Title: Ethanol treatment versus untreated wild-type mouse kidney medullary cells [1-261 of 522]

Cultured mouse kidney medullary epithelial cells were exposed to ethanol as a cellular stressor and compared with untreated cells of the same wild-type line. Ethanol can cause oxidative stress and DNA damage, and the study asks how cells respond to this stress.

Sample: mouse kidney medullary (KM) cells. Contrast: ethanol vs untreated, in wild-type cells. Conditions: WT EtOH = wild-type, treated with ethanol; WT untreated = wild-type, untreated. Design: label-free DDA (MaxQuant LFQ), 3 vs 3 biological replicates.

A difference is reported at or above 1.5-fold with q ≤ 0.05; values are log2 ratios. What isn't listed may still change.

Of 4175 proteins tested, 367 were higher and 155 lower in “WT EtOH” than in “WT untreated”.

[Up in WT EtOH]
- Rnpep (Aminopeptidase B) — +2.5, 3/3 agree
- Rabgap1 (Rab GTPase-activating protein 1) — +2.2, 3/3 agree
- Cdc42bpg (Serine/threonine-protein kinase MRCK gamma) — +2.1, 3/3 agree
- Irf3 (Interferon regulatory factor 3) — +1.9, 3/3 agree
- Ercc6l (DNA excision repair protein ERCC-6-like) — +1.9, 3/3 agree
- Spart (Spartin) — +1.9, 3/3 agree
- Nes (Nestin) — +1.9, 3/3 agree
- Nudcd2 (NudC domain-containing protein 2) — +1.8, 3/3 agree
- Ikbkg (NF-kappa-B essential modulator) — +1.8, 3/3 agree
- Hectd1 (E3 ubiquitin-protein ligase HECTD1) — +1.8, 3/3 agree
- Xpot (Exportin-T) — +1.8, 3/3 agree
- Wwc2 (Protein WWC2) — +1.8, 3/3 agree
- Mms19 (MMS19 nucleotide excision repair protein homolog) — +1.8, 3/3 agree
- Hbs1l (HBS1-like protein) — +1.8, 3/3 agree
- Tyms (Thymidylate synthase) — +1.8, 3/3 agree
- Elp2 (Elongator complex protein 2) — +1.8, 3/3 agree
- Vps13c (Intermembrane lipid transfer protein VPS13C) — +1.8, 3/3 agree
- Arhgef18 (Rho guanine nucleotide exchange factor 18) — +1.8, 3/3 agree
- Aacs (Acetoacetyl-CoA synthetase) — +1.8, 3/3 agree
- Adprh (ADP-ribosylhydrolase ARH1) — +1.7, 3/3 agree
- Inppl1 (Phosphatidylinositol 3,4,5-trisphosphate 5-phosphatase 2) — +1.7, 3/3 agree
- Mlkl (Mixed lineage kinase domain-like protein) — +1.7, 3/3 agree
- Trio (Triple functional domain protein) — +1.7, 3/3 agree
- Rtkn (Rhotekin) — +1.7, 3/3 agree
- Arhgap35 (Rho GTPase-activating protein 35) — +1.7, 3/3 agree
- Tns3 (Tensin-3) — +1.7, 3/3 agree
- Cotl1 (Coactosin-like protein) — +1.7, 3/3 agree
- Snap29 (Synaptosomal-associated protein 29) — +1.7, 3/3 agree
- Hgh1 (Protein HGH1 homolog) — +1.6, 3/3 agree
- Kif13b (Kinesin-like protein) — +1.6, 3/3 agree
- Rab3gap1 (Rab3 GTPase-activating protein catalytic subunit) — +1.6, 3/3 agree
- Tk1 (Thymidine kinase, cytosolic) — +1.6, 3/3 agree
- Dock1 (Dedicator of cytokinesis protein 1) — +1.6, 3/3 agree
- Ripk1 (Receptor-interacting serine/threonine-protein kinase 1) — +1.6, 3/3 agree
- Snap47 (Synaptosomal-associated protein 47) — +1.6, 3/3 agree
- Stk39 (STE20/SPS1-related proline-alanine-rich protein kinase) — +1.6, 3/3 agree
- Gvin1 (Interferon-induced very large GTPase 1) — +1.6, 3/3 agree
- Arhgef1 (Rho guanine nucleotide exchange factor 1) — +1.5, 3/3 agree
- Dusp3 (Dual specificity protein phosphatase 3) — +1.5, 3/3 agree
- Stat3 (Signal transducer and activator of transcription 3) — +1.5, 3/3 agree
- Pbk (Lymphokine-activated killer T-cell-originated protein kinase) — +1.5, 3/3 agree
- Pacs1 (Phosphofurin acidic cluster sorting protein 1) — +1.5, 3/3 agree
- Akt1 (RAC-alpha serine/threonine-protein kinase) — +1.5, 3/3 agree
- Rin1 (Ras and Rab interactor 1) — +1.5, 3/3 agree
- Dpp3 (Dipeptidyl peptidase 3) — +1.5, 3/3 agree
- Gclm (Glutamate--cysteine ligase regulatory subunit) — +1.5, 3/3 agree
- Tbc1d1 (TBC1 domain family member 1) — +1.5, 3/3 agree
- Msto1 (Protein misato homolog 1) — +1.5, 3/3 agree
- Ogfr (Opioid growth factor receptor) — +1.5, 3/3 agree
- Ptpn12 (Tyrosine-protein phosphatase non-receptor type 12) — +1.5, 3/3 agree
- Calm1 (Calmodulin) — +1.5, 3/3 agree
- Fgd3 (FYVE, RhoGEF and PH domain-containing protein 3) — +1.5, 3/3 agree
- Hook2 (Protein Hook homolog 2) — +1.5, 3/3 agree
- Thumpd3 (tRNA (guanine(6)-N(2))-methyltransferase THUMP3) — +1.5, 3/3 agree
- Uba6 (Ubiquitin-like modifier-activating enzyme 6) — +1.5, 3/3 agree
- Tiprl (TIP41-like protein) — +1.5, 3/3 agree
- Atg7 (Ubiquitin-like modifier-activating enzyme ATG7) — +1.4, 3/3 agree
- Patl1 (Protein PAT1 homolog 1) — +1.4, 3/3 agree
- Spc25 (Kinetochore protein Spc25) — +1.4, 3/3 agree
- Nub1 (NEDD8 ultimate buster 1) — +1.4, 3/3 agree
- Psmd10 (26S proteasome non-ATPase regulatory subunit 10) — +1.4, 3/3 agree
- Lrrc40 (Leucine-rich repeat-containing protein 40) — +1.4, 3/3 agree
- Chuk (Inhibitor of nuclear factor kappa-B kinase subunit alpha) — +1.4, 3/3 agree
- Grcc10 (Protein C10) — +1.4, 3/3 agree
- Sh3glb1 (Endophilin-B1) — +1.4, 3/3 agree

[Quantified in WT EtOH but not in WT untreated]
- Prdm16 (Histone-lysine N-methyltransferase PRDM16) — 3/3 replicates
- Atad5 (ATPase family AAA domain-containing protein 5) — 3/3 replicates
- Gtf2h2 (General transcription factor IIH subunit 2) — 3/3 replicates
- Hs1bp3 (HCLS1-binding protein 3) — 3/3 replicates
- Akt2 (RAC-beta serine/threonine-protein kinase) — 3/3 replicates
- Map2 (Microtubule-associated protein) — 3/3 replicates
- Garre1 (Granule associated Rac and RHOG effector 1) — 3/3 replicates
- Exoc3 (Exocyst complex component 3) — 3/3 replicates
- Rasa1 (Ras GTPase-activating protein 1) — 3/3 replicates
- Tbcel (Tubulin-specific chaperone cofactor E-like protein) — 3/3 replicates
- Ube2q1 (Ubiquitin-conjugating enzyme E2 Q1) — 3/3 replicates
- Melk (Maternal embryonic leucine zipper kinase) — 3/3 replicates
- Usp24 (Ubiquitin carboxyl-terminal hydrolase 24) — 3/3 replicates
- Nek9 (Serine/threonine-protein kinase Nek9) — 3/3 replicates
- Fhip2a (FHF complex subunit HOOK interacting protein 2A) — 3/3 replicates
- Stt3b (Dolichyl-diphosphooligosaccharide--protein glycosyltransferase subunit STT3B) — 3/3 replicates
- Unk (RING finger protein unkempt homolog) — 3/3 replicates
- Anks1a (Ankyrin repeat and SAM domain-containing protein 1A) — 3/3 replicates
- Map3k2 (Mitogen-activated protein kinase kinase kinase 2) — 3/3 replicates
- Eif2d (Eukaryotic translation initiation factor 2D) — 3/3 replicates
- Smg6 (Telomerase-binding protein EST1A) — 3/3 replicates
- Ccz1 (Vacuolar fusion protein CCZ1 homolog) — 3/3 replicates
- Pik3r1 (Phosphatidylinositol 3-kinase regulatory subunit alpha) — 3/3 replicates
- Anxa8 (Annexin A8) — 3/3 replicates
- Tmem263 (Transmembrane protein 263) — 3/3 replicates
- Desi1 (Desumoylating isopeptidase 1) — 3/3 replicates
- Pdzd11 (PDZ domain-containing protein 11) — 3/3 replicates
- Plekha5 (Pleckstrin homology domain containing, family A member 5) — 3/3 replicates
- Ubb/Ubc (Polyubiquitin-B) — 3/3 replicates
- Czib (CXXC motif containing zinc binding protein) — 3/3 replicates
- Mafg (Transcription factor MafG) — 3/3 replicates
- Pkn1 (Serine/threonine-protein kinase N1) — 3/3 replicates
- Bicc1 (Protein bicaudal C homolog 1) — 3/3 replicates
- Tbc1d10b (TBC1 domain family member 10B) — 3/3 replicates
- Arhgef12 (Rho guanine nucleotide exchange factor 12) — 3/3 replicates
- Cog7 (Conserved oligomeric Golgi complex subunit 7) — 3/3 replicates
- Elp3 (Elongator complex protein 3) — 3/3 replicates
- Rgl3 (Ral guanine nucleotide dissociation stimulator-like 3) — 3/3 replicates
- Plekhs1 (Pleckstrin homology domain-containing family S member 1) — 3/3 replicates
- Mon2 (Protein MON2 homolog) — 3/3 replicates
- Gemin8 (Gem-associated protein 8) — 3/3 replicates
- Rabep1 (Rab GTPase-binding effector protein 1) — 3/3 replicates
- Snx30 (Sorting nexin-30) — 3/3 replicates
- Itsn1 (Intersectin-1) — 3/3 replicates
- Brat1 (Integrator complex assembly factor BRAT1) — 3/3 replicates
- Ddhd2 (Triacylglycerol hydrolase DDHD2) — 3/3 replicates
- Pde4dip (Myomegalin) — 3/3 replicates
- Arhgap5 (Rho GTPase-activating protein 5) — 3/3 replicates
- Rbbp9 (Serine hydrolase RBBP9) — 3/3 replicates
- Rell1 (RELT-like protein 1) — 3/3 replicates
- Rimoc1 (RAB7A-interacting MON1-CCZ1 complex subunit 1) — 3/3 replicates
- Arfgap3 (ADP-ribosylation factor GTPase-activating protein 3) — 3/3 replicates
- Dmxl1 (DmX-like protein 1) — 3/3 replicates
- Cdc20 (Cell division cycle protein 20 homolog) — 3/3 replicates
- Slc12a7 (Solute carrier family 12 member 7) — 3/3 replicates
- Fam83d (Protein FAM83D) — 3/3 replicates
- Raf1 (RAF proto-oncogene serine/threonine-protein kinase) — 3/3 replicates
- Sult1c2 (Sulfotransferase 1C2) — 3/3 replicates
- Dvl2 (Segment polarity protein dishevelled homolog DVL-2) — 3/3 replicates
- Tbk1 (Serine/threonine-protein kinase TBK1) — 3/3 replicates
- Tmem209 (Transmembrane protein 209) — 3/3 replicates
- Hspa2 (Heat shock-related 70 kDa protein 2) — 3/3 replicates
- Tradd (Tumor necrosis factor receptor type 1-associated DEATH domain protein) — 3/3 replicates
- Sra1 (Steroid receptor RNA activator 1) — 3/3 replicates
- Mid1ip1 (Mid1-interacting protein 1) — 3/3 replicates
- Pten (Phosphatidylinositol 3,4,5-trisphosphate 3-phosphatase and dual-specificity protein phosphatase PTEN) — 3/3 replicates

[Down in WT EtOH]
- Hspg2 (Basement membrane-specific heparan sulfate proteoglycan core protein) — -4.7, 3/3 agree
- Fbln2 (Fibulin-2) — -3.4, 2/2 agree
- Mthfd1l (Monofunctional C1-tetrahydrofolate synthase, mitochondrial) — -3.2, 3/3 agree
- Tinagl1 (Tubulointerstitial nephritis antigen-like) — -2.9, 2/2 agree
- Sema3c (Semaphorin-3C) — -2.6, 3/3 agree
- Rfc1 (Replication factor C subunit 1) — -2.5, 3/3 agree
- Htra1 (Serine protease HTRA1) — -2.2, 3/3 agree
- Thbs1 (Thrombospondin-1) — -2.1, 3/3 agree
- Fn1 (Fibronectin) — -2.1, 3/3 agree
- Hp1bp3 (Heterochromatin protein 1-binding protein 3) — -1.8, 3/3 agree
- Urb2 (URB2 ribosome biogenesis 2 homolog (S. cerevisiae)) — -1.8, 3/3 agree
- Bod1l (Biorientation of chromosomes in cell division protein 1-like 1) — -1.7, 3/3 agree
- Junb (Transcription factor JunB) — -1.7, 3/3 agree
- Pclaf (PCNA-associated factor) — -1.7, 3/3 agree
- Lama5 (Laminin subunit alpha-5) — -1.7, 3/3 agree
- Plau (Urokinase-type plasminogen activator) — -1.6, 3/3 agree
- Poglut2 (Protein O-glucosyltransferase 2) — -1.6, 3/3 agree
- Rnaset2 (Ribonuclease T2) — -1.6, 3/3 agree
- Cs (Citrate synthase, mitochondrial) — -1.5, 3/3 agree
- Ndufa2 (NADH dehydrogenase [ubiquinone] 1 alpha subcomplex subunit 2) — -1.5, 3/3 agree
- Ndufs5 (NADH dehydrogenase [ubiquinone] iron-sulfur protein 5) — -1.5, 3/3 agree
- Urb1 (Nucleolar pre-ribosomal-associated protein 1) — -1.5, 3/3 agree
- Ndufa6 (NADH dehydrogenase [ubiquinone] 1 alpha subcomplex subunit 6) — -1.4, 3/3 agree
- Oxct1 (Succinyl-CoA:3-ketoacid coenzyme A transferase 1, mitochondrial) — -1.3, 3/3 agree
- Pdcd11 (Protein RRP5 homolog) — -1.3, 3/3 agree
- Rbm15 (RNA-binding protein 15) — -1.2, 3/3 agree
- Cd34 (Hematopoietic progenitor cell antigen CD34) — -1.2, 3/3 agree
- Axl (Tyrosine-protein kinase receptor UFO) — -1.2, 2/2 agree
- Lias (Lipoyl synthase, mitochondrial) — -1.2, 3/3 agree
- Igfbp7 (Insulin-like growth factor-binding protein 7) — -1.2, 3/3 agree
- Col18a1 (Collagen alpha-1(XVIII) chain) — -1.2, 3/3 agree
- Mdc1 (Mediator of DNA damage checkpoint protein 1) — -1.2, 3/3 agree
- Kif20b (Kinesin-like protein KIF20B) — -1.2, 3/3 agree
- Prpf3 (U4/U6 small nuclear ribonucleoprotein Prp3) — -1.1, 3/3 agree
- Ndufa12 (NADH dehydrogenase [ubiquinone] 1 alpha subcomplex subunit 12) — -1.1, 3/3 agree
- Wdr89 (WD repeat-containing protein 89) — -1.1, 3/3 agree
- Agrn (Agrin) — -1.1, 3/3 agree
- Nom1 (Nucleolar MIF4G domain-containing protein 1) — -1.1, 3/3 agree
- Gaa (Lysosomal alpha-glucosidase) — -1.1, 3/3 agree
- Mfge8 (Lactadherin) — -1.1, 3/3 agree
- Rps28 (Small ribosomal subunit protein eS28) — -1.0, 3/3 agree
- Kif23 (Kinesin-like protein KIF23) — -1.0, 3/3 agree
- Dido1 (Death-inducer obliterator 1) — -1.0, 3/3 agree
- Ndufs1 (NADH-ubiquinone oxidoreductase 75 kDa subunit, mitochondrial) — -1.0, 3/3 agree
- Exosc6 (Exosome complex component MTR3) — -1.0, 3/3 agree
- Pck2 (Phosphoenolpyruvate carboxykinase [GTP], mitochondrial) — -0.9, 3/3 agree
- Polr1a (DNA-directed RNA polymerase I subunit RPA1) — -0.9, 3/3 agree
- Vim (Vimentin) — -0.9, 3/3 agree
- Ctsd (Cathepsin D) — -0.9, 3/3 agree
- Rrp12 (RRP12-like protein) — -0.9, 3/3 agree
- Dnmt1 (DNA (cytosine-5)-methyltransferase 1) — -0.9, 3/3 agree
- Klhl9 (Kelch-like protein 9) — -0.9, 3/3 agree
- Exosc9 (Exosome complex component RRP45) — -0.9, 3/3 agree
- Polr2a (DNA-directed RNA polymerase II subunit RPB1) — -0.9, 3/3 agree
- Heatr1 (HEAT repeat-containing protein 1) — -0.8, 3/3 agree
- Rbpj (Recombining binding protein suppressor of hairless) — -0.8, 3/3 agree
- Safb (Scaffold attachment factor B1) — -0.8, 3/3 agree
- Parn (Poly(A)-specific ribonuclease PARN) — -0.8, 3/3 agree
- Mtrex (Exosome RNA helicase MTR4) — -0.8, 3/3 agree
- Rps29 (Small ribosomal subunit protein uS14) — -0.8, 3/3 agree
- Gtpbp4 (GTP-binding protein 4) — -0.8, 3/3 agree
- Hadhb (Trifunctional enzyme subunit beta, mitochondrial) — -0.7, 3/3 agree
- Acox1 (Peroxisomal acyl-coenzyme A oxidase 1) — -0.7, 3/3 agree
- Rpl35a (Large ribosomal subunit protein eL33) — -0.7, 3/3 agree
- Smarcc2 (SWI/SNF complex subunit SMARCC2) — -0.7, 3/3 agree

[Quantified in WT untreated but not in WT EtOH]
- Mki67 (Proliferation marker protein Ki-67) — 3/3 replicates
- Mccc1 (Methylcrotonoyl-CoA carboxylase subunit alpha, mitochondrial) — 3/3 replicates
- Ndufa7 (NADH dehydrogenase [ubiquinone] 1 alpha subcomplex subunit 7) — 3/3 replicates
- Utp20 (Small subunit processome component 20 homolog) — 3/3 replicates
- Ca5b (Carbonic anhydrase 5B, mitochondrial) — 3/3 replicates
- Comtd1 (Catechol O-methyltransferase domain-containing protein 1) — 3/3 replicates
- Lonp2 (Lon protease homolog 2, peroxisomal) — 3/3 replicates
- Polr2f (DNA-directed RNA polymerases I, II, and III subunit RPABC2) — 3/3 replicates
- Rab9a (Ras-related protein Rab-9A) — 3/3 replicates
- Sdc4 (Syndecan-4) — 3/3 replicates
- Slit2 (Slit homolog 2 protein) — 3/3 replicates
- Slx9 (Ribosome biogenesis protein SLX9 homolog) — 3/3 replicates
- Plscr1 (Phospholipid scramblase 1) — 3/3 replicates
- Met (Hepatocyte growth factor receptor) — 3/3 replicates
- Ndufs4 (NADH dehydrogenase [ubiquinone] iron-sulfur protein 4, mitochondrial) — 3/3 replicates
- Polr2k (DNA-directed RNA polymerases I, II, and III subunit RPABC4) — 3/3 replicates
- 2410004B18Rik (UPF0690 protein C1orf52 homolog) — 3/3 replicates
- Plat (Tissue-type plasminogen activator) — 3/3 replicates
- Ccnh (Cyclin-H) — 3/3 replicates
- Ppp1r11 (E3 ubiquitin-protein ligase PPP1R11) — 3/3 replicates
- Ttc41 (Tetratricopeptide repeat protein 41) — 3/3 replicates
- Gmeb2 (Glucocorticoid modulatory element-binding protein 2) — 3/3 replicates
- Nsun5 (28S rRNA (cytosine-C(5))-methyltransferase) — 3/3 replicates
- Baiap2l1 (BAR/IMD domain-containing adapter protein 2-like 1) — 3/3 replicates
- Clk3 (Dual specificity protein kinase CLK3) — 3/3 replicates
- Coq6 (Ubiquinone biosynthesis monooxygenase COQ6, mitochondrial) — 3/3 replicates
- Mrps18c (Small ribosomal subunit protein bS18m) — 3/3 replicates
- Orc2 (Origin recognition complex subunit 2) — 3/3 replicates
- Msln (Mesothelin) — 3/3 replicates
- Cpe (Carboxypeptidase E) — 3/3 replicates
- Trps1 (Zinc finger transcription factor Trps1) — 3/3 replicates
- Txnl4a (Thioredoxin-like protein 4A) — 3/3 replicates
- Prrc1 (Protein PRRC1) — 3/3 replicates
- C3 (Complement C3) — 3/3 replicates
- Pdk1 ([Pyruvate dehydrogenase (acetyl-transferring)] kinase isozyme 1, mitochondrial) — 3/3 replicates
- Dhx8 (ATP-dependent RNA helicase DHX8) — 3/3 replicates
- Foxred1 (FAD-dependent oxidoreductase domain-containing protein 1) — 3/3 replicates
- Nectin2 (Nectin-2) — 3/3 replicates
- Bloc1s3 (Biogenesis of lysosome-related organelles complex 1 subunit 3) — 3/3 replicates
- Sema3e (Semaphorin-3E) — 3/3 replicates
- Entpd5 (Ectonucleoside triphosphate diphosphohydrolase 5) — 3/3 replicates
- Mrpl32 (Large ribosomal subunit protein bL32m) — 3/3 replicates
- Lamc2 (Laminin subunit gamma-2) — 3/3 replicates
- Sdhaf2 (Succinate dehydrogenase assembly factor 2, mitochondrial) — 3/3 replicates
- Dhrs7b (Dehydrogenase/reductase SDR family member 7B) — 3/3 replicates
- Chid1 (Chitinase domain-containing protein 1) — 3/3 replicates
- Rbm38/Rbm24 (RNA-binding protein 38) — 3/3 replicates
- Oxa1l (Mitochondrial inner membrane protein OXA1L) — 3/3 replicates
- Gabarapl2 (Gamma-aminobutyric acid receptor-associated protein-like 2) — 3/3 replicates
- Bptf (Bromodomain PHD finger transcription factor) — 3/3 replicates
- Yif1b (Protein YIF1B) — 3/3 replicates
- Septin10 (Septin-10) — 3/3 replicates
- D8Ertd738e (Leydig cell tumor 10 kDa protein homolog) — 3/3 replicates
- Zmym4 (Zinc finger MYM-type protein 4) — 3/3 replicates
- Ep400 (E1A-binding protein p400) — 3/3 replicates
- Sorcs2 (VPS10 domain-containing receptor SorCS2) — 3/3 replicates
- Cox19 (Cytochrome c oxidase assembly protein COX19) — 3/3 replicates
- Arid4b (AT-rich interactive domain-containing protein 4B) — 3/3 replicates
- Ttc33 (Tetratricopeptide repeat protein 33) — 3/3 replicates
- Cenpb (Major centromere autoantigen B) — 3/3 replicates
- Terf2ip (Telomeric repeat-binding factor 2-interacting protein 1) — 3/3 replicates
- Rnf113a2 (Ring finger protein 113A2) — 3/3 replicates
- Gtf2h1 (General transcription factor IIH subunit 1) — 3/3 replicates
- Tmed1 (Transmembrane emp24 domain-containing protein 1) — 3/3 replicates
- Ggps1 (Geranylgeranyl pyrophosphate synthase) — 3/3 replicates

Ethanol-treated cells show lower levels of extracellular matrix and basement-membrane proteins such as perlecan (Hspg2), fibulin-2, fibronectin, laminin alpha-5 and thrombospondin-1. They also show lower levels of proliferation and ribosome-biogenesis factors: Ki-67 and Utp20 were not detected after treatment, and Pclaf and Urb1 fell. Several regulators of Rho GTPase signalling (Arhgef18, Arhgap35, rhotekin, Trio) rose.